## PS 44:10

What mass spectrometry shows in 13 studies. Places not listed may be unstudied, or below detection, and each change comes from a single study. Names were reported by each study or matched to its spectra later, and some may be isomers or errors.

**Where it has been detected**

- skeletal muscle (Mus musculus) [3 studies]
- retina (Mus musculus) [3 studies]
- sciatic nerve (Mus musculus) [3 studies]
- brain (Mus musculus) [2 studies]
- blood plasma (Mus musculus) [2 studies]
- BT-549 cells (Homo sapiens) [1 study]
- frontal cortex (Homo sapiens) [1 study]
- adrenal gland (Mus musculus) [1 study]
- small intestine (Mus musculus) [1 study]
- testis (Mus musculus) [1 study]
- kidney (Mus musculus) [1 study]
- dorsal root ganglion (Mus musculus) [1 study]
- epididymal adipose tissue (Mus musculus) [1 study]
- spinal cord (Mus musculus) [1 study]
- hippocampus (Rattus norvegicus) [1 study]
- heart (Rattus norvegicus) [1 study]

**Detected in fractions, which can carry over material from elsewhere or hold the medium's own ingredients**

- frontal cortex, extracellular vesicles (Homo sapiens) [1 study]

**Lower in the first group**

- blood plasma of mice; db/db diabetic vs db/m control: 2× (n=5)
- brain of 8-10 week old male C57BL/6J mice; Fads2 knockout vs wild type: 1.8× (n=3)
- human BT-549 breast cancer cells; ACSL1 siRNA vs non-targeting siRNA, both with vehicle: 1.5× (n=3)
- skeletal muscle of 8-10 week old male C57BL/6J mice; Fads2 knockout vs wild type: 2.1× (n=3)
- spinal cord of Plp1-iCKO-Myrf mice; Cre-positive (Myrf loss) vs Cre-negative, 12 weeks after tamoxifen: 1.6× (n=5)
- spinal cord of Plp1-iCKO-Myrf mice; Cre-positive (Myrf loss) vs Cre-negative, 18 weeks after tamoxifen: 1.6× (n=8)